WD repeat-containing protein, putative (PF3D7_1126500) in Plasmodium falciparum

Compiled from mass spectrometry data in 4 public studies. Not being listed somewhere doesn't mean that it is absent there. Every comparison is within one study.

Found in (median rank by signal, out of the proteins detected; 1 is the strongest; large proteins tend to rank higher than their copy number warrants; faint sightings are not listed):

asexual blood stage (Plasmodium falciparum with Homo sapiens); no. 860 of 5900 (1 study)
gametocytes; no. 1600 of 4300 (1 study)
cultured cells; no. 1500 of 3800 (2 studies, 720 to 2200)
cultured cells (Plasmodium falciparum with Homo sapiens); no. 1400 of 2500 (1 study)